UCP2 (Dicarboxylate carrier SLC25A8), Homo sapiens

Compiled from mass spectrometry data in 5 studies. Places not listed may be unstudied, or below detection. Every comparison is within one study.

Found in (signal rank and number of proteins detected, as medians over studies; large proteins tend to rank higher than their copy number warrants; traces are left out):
- CD4+ T cells [#2800 of 7700 (1 study)]

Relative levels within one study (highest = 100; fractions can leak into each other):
- MN-60 cells 100, HPB-ALL cells 82, COG-LL-356h cells 78, MOLT-16 cells 78, down to MHH-CALL-3 cells 19

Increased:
- early-stage non-small cell lung cancer tumours; large cell neuroendocrine carcinoma vs adenocarcinoma: 1.7-fold (n=10)
- human OCI-Ly18 diffuse large B cell lymphoma cells; DOT1L inhibitor plus EZH2 inhibitor vs DMSO: quantified only in Combination (n=4)

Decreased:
- human NCI-H660 cells; compound T (48 h) vs DMSO: quantified only in H660 DMSO (n=3)